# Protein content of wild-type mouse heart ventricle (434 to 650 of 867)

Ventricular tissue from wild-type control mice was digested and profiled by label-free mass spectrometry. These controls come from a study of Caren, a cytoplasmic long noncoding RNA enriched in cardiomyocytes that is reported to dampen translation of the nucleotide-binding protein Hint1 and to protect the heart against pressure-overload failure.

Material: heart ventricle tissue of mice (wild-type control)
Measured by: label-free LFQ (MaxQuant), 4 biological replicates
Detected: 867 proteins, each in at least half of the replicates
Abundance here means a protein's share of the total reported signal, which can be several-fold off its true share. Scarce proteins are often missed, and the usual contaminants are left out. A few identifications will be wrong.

| gene | accession | protein name | share (ppm) |
| --- | --- | --- | --- |
| Plpbp | Q9Z2Y8 | Pyridoxal phosphate homeostasis protein | 170 |
| Ahnak2 | F7DBB3 |  | 170 |
| Gpt | Q8QZR5 | Alanine aminotransferase 1 | 170 |
| Ube2l3 | P68037 | Ubiquitin-conjugating enzyme E2 L3 | 170 |
| Ndufb8 | Q9D6J5 | NADH dehydrogenase [ubiquinone] 1 beta subcomplex subunit 8, mitochondrial | 170 |
| Rab1b | Q9D1G1 | Ras-related protein Rab-1B | 170 |
| Ak3 | Q9WTP7 | GTP:AMP phosphotransferase AK3, mitochondrial | 170 |
| Mpv17 | P19258 | Mitochondrial inner membrane protein Mpv17 | 170 |
| Fbp2 | P70695 | Fructose-1,6-bisphosphatase isozyme 2 | 160 |
| Jph2 | Q9ET78 | Junctophilin-2 | 160 |
| Serpinb6 | Q60854 | Serpin B6 | 160 |
| Bcam | Q9R069 | Basal cell adhesion molecule | 160 |
| Nit2 | Q9JHW2 | Omega-amidase NIT2 | 160 |
| Hdhd2 | Q3UGR5 | Haloacid dehalogenase-like hydrolase domain-containing protein 2 | 160 |
| Slc27a1 | Q60714 | Long-chain fatty acid transport protein 1 | 160 |
| Cavin2 | Q63918 | Caveolae-associated protein 2 | 160 |
| Cdc42 | Q3UL78 | Cell division control protein 42 homolog | 160 |
| Pdk4 | O70571 | [Pyruvate dehydrogenase (acetyl-transferring)] kinase isozyme 4, mitochondrial | 150 |
| Npepps | Q11011 | Puromycin-sensitive aminopeptidase | 150 |
| Adh5 | P28474 | Alcohol dehydrogenase class-3 | 150 |
| Synpo2l | Q8BWB1 | Synaptopodin 2-like protein | 150 |
| Ppif | Q99KR7 | Peptidyl-prolyl cis-trans isomerase F, mitochondrial | 150 |
| Pmpca | Q9DC61 | Mitochondrial-processing peptidase subunit alpha | 150 |
| Endog | O08600 | Endonuclease G, mitochondrial | 150 |
| Popdc2 | Q9ES82 | Popeye domain-containing protein 2 | 150 |
| Cisd1 | Q91WS0 | CDGSH iron-sulfur domain-containing protein 1 | 150 |
| Rras | P10833 | Ras-related protein R-Ras | 150 |
| Gdi2 | Q61598 | Rab GDP dissociation inhibitor beta | 150 |
| Ppa2 | Q91VM9 | Inorganic pyrophosphatase 2, mitochondrial | 150 |
| C3 | P01027 | Complement C3 | 140 |
| Smyd1 | P97443 | Histone-lysine N-methyltransferase Smyd1 | 140 |
| Dag1 | Q62165 | Dystroglycan 1 | 140 |
| H2ac20/Hist2h2aa1 | Q64523 | Histone H2A type 2-C | 140 |
| Naxd | Q9CZ42 | ATP-dependent (S)-NAD(P)H-hydrate dehydratase | 140 |
| Mtx2 | O88441 | Metaxin-2 | 140 |
| Igkc | I6L978 |  | 140 |
| Pdk1 | Q8BFP9 | [Pyruvate dehydrogenase (acetyl-transferring)] kinase isozyme 1, mitochondrial | 140 |
| Apool | Q78IK4 | MICOS complex subunit Mic27 | 140 |
| Bdh1 | Q80XN0 | D-beta-hydroxybutyrate dehydrogenase, mitochondrial | 140 |
| Phpt1 | Q9DAK9 | 14 kDa phosphohistidine phosphatase | 140 |
| Clpp | O88696 | ATP-dependent Clp protease proteolytic subunit, mitochondrial | 140 |
| Me1 | P06801 | NADP-dependent malic enzyme | 130 |
| Psma2 | P49722 | Proteasome subunit alpha type-2 | 130 |
| Pdia6 | Q922R8 | Protein disulfide-isomerase A6 | 130 |
| Ces1c | P23953 | Carboxylesterase 1C | 130 |
| Psmb3 | Q9R1P1 | Proteasome subunit beta type-3 | 130 |
| Sgcg | P82348 | Gamma-sarcoglycan | 130 |
| Cavin4 | A2AMM0 | Caveolae-associated protein 4 | 130 |
| Pc | Q05920 | Pyruvate carboxylase, mitochondrial | 130 |
| Smpx | Q9DC77 | Small muscular protein | 130 |
| Psmc4 | P54775 | 26S proteasome regulatory subunit 6B | 130 |
| Cep290 | Q6A078 | Centrosomal protein of 290 kDa | 130 |
| Dynll2 | Q9D0M5 | Dynein light chain 2, cytoplasmic | 130 |
| Txlnb | Q8VBT1 | Beta-taxilin | 130 |
| Mif | P34884 | Macrophage migration inhibitory factor | 130 |
| Apoa1 | Q00623 | Apolipoprotein A-I | 130 |
| Ipo5 | Q8BKC5 | Importin-5 | 130 |
| Snta1 | Q61234 | Alpha-1-syntrophin | 120 |
| Psma7/Psma8 | Q9Z2U0 | Proteasome subunit alpha type-7 | 120 |
| Atp1b1 | P14094 | Sodium/potassium-transporting ATPase subunit beta-1 | 120 |
| Ddx39b | Q9Z1N5 | Spliceosome RNA helicase Ddx39b | 120 |
| Tomm70 | Q9CZW5 | Mitochondrial import receptor subunit TOM70 | 120 |
| Septin9 | Q80UG5 | Septin-9 | 120 |
| Sdhc | Q9CZB0 | Succinate dehydrogenase cytochrome b560 subunit, mitochondrial | 120 |
| Mtnd1 | P03888 | NADH-ubiquinone oxidoreductase chain 1 | 120 |
| Ywhab | Q9CQV8 | 14-3-3 protein beta/alpha | 120 |
| Adsl | P54822 | Adenylosuccinate lyase | 120 |
| Ap1b1 | O35643 | AP-1 complex subunit beta-1 | 120 |
| Gart | Q64737 | Trifunctional purine biosynthetic protein adenosine-3 | 120 |
| Mtnd5 | P03921 | NADH-ubiquinone oxidoreductase chain 5 | 120 |
| Ighg2b | P01867 | Immunoglobulin heavy constant gamma 2B | 120 |
| Nol3 | Q9D1X0 | Nucleolar protein 3 | 120 |
| Btf3 | Q64152 | Transcription factor BTF3 | 120 |
| Gsto1 | O09131 | Glutathione S-transferase omega-1 | 120 |
| Cd81 | P35762 | CD81 antigen | 120 |
| Gfm1 | Q8K0D5 | Elongation factor G, mitochondrial | 120 |
| Ablim1 | E9Q9Q7 | Actin-binding LIM protein 1 | 120 |
| Rps3 | P62908 | Small ribosomal subunit protein uS3 | 110 |
| Gys1 | Q9Z1E4 | Glycogen [starch] synthase, muscle | 110 |
| Hnrnpm | Q9D0E1 | Heterogeneous nuclear ribonucleoprotein M | 110 |
| Usp5 | P56399 | Ubiquitin carboxyl-terminal hydrolase 5 | 110 |
| Adk | P55264 | Adenosine kinase | 110 |
| Adss1 | P28650 | Adenylosuccinate synthetase isozyme 1 | 110 |
| Clybl | Q8R4N0 | Citramalyl-CoA lyase, mitochondrial | 110 |
| Lmnb1 | P14733 | Lamin-B1 | 110 |
| Glod4 | Q9CPV4 | Glyoxalase domain-containing protein 4 | 110 |
| Nqo2 | Q9JI75 | Ribosyldihydronicotinamide dehydrogenase [quinone] | 110 |
| Serbp1 | Q9CY58 | SERPINE1 mRNA-binding protein 1 | 110 |
| Kng1 | O08677 | Kininogen-1 | 110 |
| Vamp3/Vamp2 | P63024 | Vesicle-associated membrane protein 3 | 110 |
| Myl9/Myl12b | Q9CQ19 | Myosin regulatory light polypeptide 9 | 110 |
| Npm1 | Q61937 | Nucleophosmin | 110 |
| Naa40 | Q8VE10 | N-alpha-acetyltransferase 40 | 110 |
| Mtfp1 | Q9CRB8 | Mitochondrial fission process protein 1 | 110 |
| Nipsnap2 | O55126 | Protein NipSnap homolog 2 | 110 |
| Cbr4 | Q91VT4 | 3-oxoacyl-[acyl-carrier-protein] reductase | 110 |
| Fech | P22315 | Ferrochelatase, mitochondrial | 110 |
| Auh | Q9JLZ3 | Methylglutaconyl-CoA hydratase, mitochondrial | 110 |
| Hint1 | P70349 | Adenosine 5'-monophosphoramidase HINT1 | 110 |
| Palmd | Q9JHU2 | Palmdelphin | 110 |
| Abcb8 | Q9CXJ4 | Mitochondrial potassium channel ATP-binding subunit | 110 |
| Actr1a/Actr1b | P61164 | Alpha-centractin | 110 |
| Rpl10/Rpl10l | Q6ZWV3 | Large ribosomal subunit protein uL16 | 110 |
| Ctnnb1 | Q02248 | Catenin beta-1 | 100 |
| Dsg2 | O55111 | Desmoglein-2 | 100 |
| Mrpl12 | Q9DB15 | Large ribosomal subunit protein bL12m | 100 |
| Slc25a46 | Q9CQS4 | Mitochondrial outer membrane protein SLC25A46 | 100 |
| Slc8a1 | P70414 | Sodium/calcium exchanger 1 | 100 |
| H3c2/H3-3a/H3c1/… | P84228 | Histone H3.2 | 100 |
| Idh1 | O88844 | Isocitrate dehydrogenase [NADP] cytoplasmic | 100 |
| Coq6 | Q8R1S0 | Ubiquinone biosynthesis monooxygenase COQ6, mitochondrial | 100 |
| Cmya5 | Q70KF4 | Cardiomyopathy-associated protein 5 | 100 |
| Plin4 | O88492 | Perilipin-4 | 100 |
| Mff | Q6PCP5 | Mitochondrial fission factor | 100 |
| Dstn | Q9R0P5 | Destrin | 100 |
| Nexn | Q7TPW1 | Nexilin | 100 |
| Txn | P10639 | Thioredoxin | 100 |
| Kgd4 | Q9CQX8 | Alpha-ketoglutarate dehydrogenase component 4 | 100 |
| Dync1i2 | O88487 | Cytoplasmic dynein 1 intermediate chain 2 | 100 |
| Hhatl | Q9D1G3 | Protein-cysteine N-palmitoyltransferase HHAT-like protein | 100 |
| Myh7 | Q91Z83 | Myosin-7 | 100 |
| Pgd | Q9DCD0 | 6-phosphogluconate dehydrogenase, decarboxylating | 100 |
| Cct2 | P80314 | T-complex protein 1 subunit beta | 99 |
| Nid2 | O88322 | Nidogen-2 | 99 |
| Ybx1 | P62960 | Y-box-binding protein 1 | 99 |
| Atp1a2 | Q6PIE5 | Sodium/potassium-transporting ATPase subunit alpha-2 | 98 |
| Rps8 | P62242 | Small ribosomal subunit protein eS8 | 96 |
| Psmc6 | P62334 | 26S proteasome regulatory subunit 10B | 95 |
| Pcbp1 | P60335 | Poly(rC)-binding protein 1 | 95 |
| Prkar2a | P12367 | cAMP-dependent protein kinase type II-alpha regulatory subunit | 95 |
| Gdi1 | P50396 | Rab GDP dissociation inhibitor alpha | 93 |
| Chchd3 | Q9CRB9 | MICOS complex subunit Mic19 | 93 |
| Cox6c | Q9CPQ1 | Cytochrome c oxidase subunit 6C | 93 |
| Tkt | P40142 | Transketolase | 92 |
| Tcap | O70548 | Telethonin | 92 |
| Timm8a1 | Q9WVA2 | Mitochondrial import inner membrane translocase subunit Tim8 A | 92 |
| Dock10 | Q8BZN6 | Dedicator of cytokinesis protein 10 | 91 |
| Dysf | Q9ESD7 | Dysferlin | 91 |
| Serpinc1 | P32261 | Antithrombin-III | 91 |
| Iba57 | Q8CAK1 | Iron-sulfur cluster assembly factor IBA57, mitochondrial | 90 |
| Hnrnph1 | O35737 | Heterogeneous nuclear ribonucleoprotein H | 89 |
| Anapc2 | Q8BZQ7 | Anaphase-promoting complex subunit 2 | 88 |
| Xdh | Q00519 | Xanthine dehydrogenase/oxidase | 88 |
| Ahcy | P50247 | Adenosylhomocysteinase | 87 |
| Ndufa6 | Q9CQZ5 | NADH dehydrogenase [ubiquinone] 1 alpha subcomplex subunit 6 | 87 |
| Capn2 | O08529 | Calpain-2 catalytic subunit | 87 |
| Hsd17b8 | P50171 | (3R)-3-hydroxyacyl-CoA dehydrogenase | 86 |
| Nceh1 | Q8BLF1 | Neutral cholesterol ester hydrolase 1 | 85 |
| Lum | P51885 | Lumican | 85 |
| Dtna | Q9D2N4 | Dystrobrevin alpha | 84 |
| Lama4 | P97927 | Laminin subunit alpha-4 | 83 |
| Aoc3 | O70423 | Amine oxidase [copper-containing] 3 | 83 |
| Skp1 | Q9WTX5 | S-phase kinase-associated protein 1 | 82 |
| Eef1g | Q9D8N0 | Elongation factor 1-gamma | 81 |
| Abcd3 | P55096 | ATP-binding cassette sub-family D member 3 | 80 |
| Adipoq | Q60994 | Adiponectin | 80 |
| Capns1 | O88456 | Calpain small subunit 1 | 79 |
| Vps35 | Q9EQH3 | Vacuolar protein sorting-associated protein 35 | 79 |
| C4b | P01029 | Complement C4-B | 79 |
| Hopx | Q8R1H0 | Homeodomain-only protein | 79 |
| Klhl41 | A2AUC9 | Kelch-like protein 41 | 78 |
| Ank2 | Q8C8R3 | Ankyrin-2 | 78 |
| Ndufa11 | Q9D8B4 | NADH dehydrogenase [ubiquinone] 1 alpha subcomplex subunit 11 | 78 |
| Stip1 | Q60864 | Stress-induced-phosphoprotein 1 | 78 |
| Rab11b | P46638 | Ras-related protein Rab-11B | 77 |
| Suox | Q8R086 | Sulfite oxidase, mitochondrial | 77 |
| Taco1 | Q8K0Z7 | Translational activator of cytochrome c oxidase 1 | 76 |
| Slc25a42 | Q8R0Y8 | Mitochondrial coenzyme A transporter SLC25A42 | 76 |
| Lgals1 | P16045 | Galectin-1 | 76 |
| Rab7a | P51150 | Ras-related protein Rab-7a | 76 |
| Kyat1 | Q8BTY1 | Kynurenine--oxoglutarate transaminase 1 | 76 |
| Atp5me | Q06185 | ATP synthase F(0) complex subunit e, mitochondrial | 76 |
| Slc25a22 | Q9D6M3 | Mitochondrial glutamate carrier 1 | 75 |
| Tcp1 | P11983 | T-complex protein 1 subunit alpha | 75 |
| Pabpc4 | V9GXG3 | Polyadenylate-binding protein | 74 |
| Vtn | P29788 | Vitronectin | 74 |
| Mtap | Q9CQ65 | S-methyl-5'-thioadenosine phosphorylase | 74 |
| Psme2 | P97372 | Proteasome activator complex subunit 2 | 73 |
| Mrps30 | Q9D0G0 | Large ribosomal subunit protein mL65 | 73 |
| Sfpq | Q8VIJ6 | Splicing factor, proline- and glutamine-rich | 73 |
| Ktn1 | Q61595 | Kinectin | 73 |
| Psmd14 | O35593 | 26S proteasome non-ATPase regulatory subunit 14 | 73 |
| Lnpep | Q8C129 | Leucyl-cystinyl aminopeptidase | 73 |
| Oxnad1 | Q8VE38 | Oxidoreductase NAD-binding domain-containing protein 1 | 73 |
| Tpm2 | P58774 | Tropomyosin beta chain | 73 |
| Timmdc1 | Q8BUY5 | Complex I assembly factor TIMMDC1, mitochondrial | 72 |
| Qdpr | Q8BVI4 | Dihydropteridine reductase | 72 |
| Rad23a | P54726 | UV excision repair protein RAD23 homolog A | 72 |
| Apip | Q9WVQ5 | Methylthioribulose-1-phosphate dehydratase | 72 |
| Pnp | P23492 | Purine nucleoside phosphorylase | 71 |
| Qars1 | Q8BML9 | Glutamine--tRNA ligase | 71 |
| Eif3d | O70194 | Eukaryotic translation initiation factor 3 subunit D | 71 |
| Sec13 | Q9D1M0 | Protein SEC13 homolog | 71 |
| Cyb5r3 | Q9DCN2 | NADH-cytochrome b5 reductase 3 | 71 |
| Eif4h | Q9WUK2 | Eukaryotic translation initiation factor 4H | 70 |
| Cndp2 | Q3TG71 | Peptidase M20 dimerisation domain-containing protein | 70 |
| Tns1 | E9Q0S6 | Tensin-1 | 69 |
| Fis1 | Q9CQ92 | Mitochondrial fission 1 protein | 68 |
| Tagln2 | Q9WVA4 | Transgelin-2 | 68 |
| Ftl1 | P29391 | Ferritin light chain 1 | 68 |
| Cav3 | P51637 | Caveolin-3 | 68 |
| Gnb1 | P62874 | Guanine nucleotide-binding protein G(I)/G(S)/G(T) subunit beta-1 | 68 |
| Aldh7a1 | Q9DBF1 | Alpha-aminoadipic semialdehyde dehydrogenase | 68 |
| Actr3 | Q99JY9 | Actin-related protein 3 | 68 |
| Ywhaq | P68254 | 14-3-3 protein theta | 67 |
| Amacr | O09174 | Alpha-methylacyl-CoA racemase | 66 |
| Anxa11 | P97384 | Annexin A11 | 66 |
| Anxa7 | Q07076 | Annexin A7 | 66 |
| Mrrf | Q9D6S7 | Ribosome-recycling factor, mitochondrial | 65 |
| Dcn | P28654 | Decorin | 65 |
| HC | A0A0E4B366 | MAb 44B1 heavy chain | 65 |
| Lars1 | Q8BMJ2 | Leucine--tRNA ligase, cytoplasmic | 65 |
| Nqo1 | Q64669 | NAD(P)H dehydrogenase [quinone] 1 | 64 |
| Snd1 | Q78PY7 | Staphylococcal nuclease domain-containing protein 1 | 64 |
| Rpl4 | Q9D8E6 | Large ribosomal subunit protein uL4 | 64 |
| Cfl2 | P45591 | Cofilin-2 | 64 |
| Cct8 | P42932 | T-complex protein 1 subunit theta | 64 |